# pancreatic elastase II (ela2), Danio rerio

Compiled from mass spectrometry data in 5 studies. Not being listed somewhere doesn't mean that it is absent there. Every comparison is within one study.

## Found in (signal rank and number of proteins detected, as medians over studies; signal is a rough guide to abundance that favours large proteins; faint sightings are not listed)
  gastrointestinal tract [no. 140 of 1700 (1 study)]
  testis [no. 380 of 1100 (1 study)]
  liver [no. 1300 of 3000 (2 studies, 350 to 2200)]
  sperm [no. 1900 of 4700 (1 study)]
  larva [no. 3300 of 6000 (1 study)]

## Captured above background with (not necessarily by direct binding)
  AHA-labeled (4 mM, 48 h) vs unlabeled control [BONCAT (DBCO-agarose click) pull-downs from whole zebrafish larvae]: 5.6× (n=3)